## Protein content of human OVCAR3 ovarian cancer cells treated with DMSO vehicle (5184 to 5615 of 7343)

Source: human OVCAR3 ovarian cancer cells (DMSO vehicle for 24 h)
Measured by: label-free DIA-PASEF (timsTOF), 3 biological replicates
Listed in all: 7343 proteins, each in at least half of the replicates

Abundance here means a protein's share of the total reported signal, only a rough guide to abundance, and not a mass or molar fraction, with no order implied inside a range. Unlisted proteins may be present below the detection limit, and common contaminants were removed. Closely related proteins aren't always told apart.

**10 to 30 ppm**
AAMDC
ABCA2
ABCB8
ABHD5
ABRAXAS1
ACTN2
ACYP1
ADO
AFTPH
AKR1C1
AKR1C3
AKT1
ALDH3B1
ALG13
ALKBH2
ALPL
ANAPC10
ANKRD54
ANTXR1
AP1G2
AP3S1
APIP
ARAF
ARFGAP3
ARHGAP35
ARHGEF5
ARMC6
ARMCX1
ARMH3
ARV1
ASAP2
ATAD2B
ATG13
ATG7
ATL1
ATM
B4GAT1
BABAM1
BAG4
BCL9L
BLZF1
BNC2
BOD1
BORCS7
BRAP
BRAT1
BRD8
BST2
C11orf54
C19orf25
C1orf43
C1orf52
C2orf69
C5orf24
C6orf120
CACUL1
CAMSAP2
CAPG
CAPN7
CASP2
CASP3
CASP8
CAV2
CBL
CC2D1B
CCDC9B
CCNB2
CDC42EP4
CDS1
CELSR1
CENPO
CEP170
CHCHD4
CHMP2B
CIR1
CIZ1
CKS2
CLOCK
CNOT9
COBL
COG2
COG6
COL4A2
COL6A1
COPS7A
COPS7B
CORO7
CPTP
CRCP
CRK
CSNK1G1
CYB561D2
DAPK3
DCTN6
DDX11L8
DHRS13
DHRSX
DHX35
DIAPH2
DICER1
DMD
DNAJB4
DNAJC21
DNAJC25
DNM1
DNTTIP1
DRG2
DSN1
DUSP3
E4F1
EEPD1
EFR3B
EIF1AD
EIF2AK4
ELOVL5
ENOPH1
ENOSF1
ENSA
EPHB2
EPHB4
ESPL1
ETFDH
EXOSC8
EXTL3
FAH
FAM114A1
FAM120C
FAM177A1
FANCI
FBXL18
FCHO2
FHIP2A
FHIT
FIRRM
FKBP1A
FLYWCH2
FOLR1
FOXK2
FRMD8
FSAF1
FTL
GABARAP
GABARAPL2
GALT
GDPD1
GFPT2
GGA1
GINS1
GINS4
GLT8D1
GMEB2
GNG10
GNPTG
GSDMD
GSPT2
GTF2B
HAUS6
HMCES
HMGCR
HSD17B8
IBA57
ICE1
ID1
IDUA
IFT140
IFT20
IFT25
IGFBP3
IL13RA1
IL6ST
ILRUN
IMUP
INSR
INTS15
IPO9
ISG15
JPH1
JUNB
JUND
KANK1
KANSL3
KAT2A
KCMF1
KIF11
KIF14
KIF15
KLHL9
LDB1
LENG9
LHFPL2
LIMD1
LRIG1
LRP8
LRRC41
LRRC8C
LSM11
LTV1
MAEA
MAP2K1
MAP2K6
MAPKAPK2
MAPKAPK3
MBTPS2
MCEE
MCOLN1
METTL15
MGAT5
MIB1
MID1
MIOS
MIS18A
MLH1
MMP15
MRM2
MTFR1
MTFR2
MTG2
MTHFS
MTRR
MUS81
MVB12A
MYCBP2
MYO9B
MYORG
NAA38
NAA40
NAXD
NCAPH2
NCOA4
NDE1
NDRG1
NENF
NF1
NFKBIE
NFRKB
NGRN
NID1
NIPA1
NKIRAS2
NME4
NOPCHAP1
NOTCH1
NPEPL1
NSL1
NSMCE2
NT5C3B
NUBPL
NUDT6
NUFIP1
NXN
OGFOD1
ORAI1
OSBPL5
OSGEP
OVCA2
OXNAD1
P2RX4
P3H2
PACC1
PAGR1
PAM
PARG
PARP4
PCNT
PCYT2
PDCD2L
PDCD7
PDE3B
PDK3
PDLIM3
PEG10
PGK2
PHLDA1
PHLDB2
PI4K2B
PIEZO2
PIK3R2
PITPNA
PKNOX1
PLAUR
PLCG1
PLEKHA7
PLEKHO2
PLIN2
PLXDC2
PMVK
POLE2
POLR3D
POSTN
PPM1B
PPP1R12C
PPP1R14A
PPP2R5A
PPP2R5D
PPP4R3B
PRKAB2
PRPF39
PSMG3
PTPN12
PTPN9
PTRH1
PUS3
RAB36
RAD51AP1
RANBP10
RAP2C
RASSF8
RC3H1
RC3H2
REEP6
RELL1
REPIN1
REXO2
RIC1
RIDA
RMDN2
RNF213
RNF214
ROCK1
RP9
RPS19BP1
RPS6KB1
RTF1
RUNX1
S100A1
SAMD1
SCARA3
SDC4
SERPINB7
SH2D4A
SH3PXD2B
SIPA1L3
SIRT5
SLC20A1
SLC25A16
SLC25A35
SLC26A2
SLC27A1
SLC27A6
SLC9A1
SLU7
SMG5
SNAPC5
SNX17
SNX8
SOWAHC
SPG11
SPR
SPRYD7
SPTB
STK38
STON2
SUV39H2
SV2A
SYNE3
TACC3
TADA1
TANC2
TBC1D9B
TBK1
TELO2
THUMPD2
THYN1
TIPIN
TMED8
TMEM120B
TMEM131L
TMEM132A
TMEM168
TMEM62
TMEM67
TNK1
TNRC6B
TP53RK
TRAPPC12
TRAPPC13
TRAPPC4
TRAPPC5
TRAPPC6B
TRAPPC8
TRIM16
TRIM5
TRIR
TRMT1
TRMT5
TRPT1
TSC1
TSEN54
TSKU
TTC19
TUBD1
TXNL4A
UAP1
UBAC1
UBE2T
UBIAD1
UBN1
UBN2
UBR2
UCHL3
UEVLD
UFM1
UPF3B
UQCC3
URM1
USF1
USP11
UST
VIPAS39
VKORC1
VPS11
VPS33B
VPS36
WASF1
WASF2
WDR59
WIPI2
WNK4
XIAP
ZBTB17
ZBTB43
ZCCHC3
ZCCHC7
ZDHHC20
ZFAND1
ZFYVE21
ZNF106
ZNF121
ZNF22
ZNF324/ZNF324B
ZNF592
ZYG11B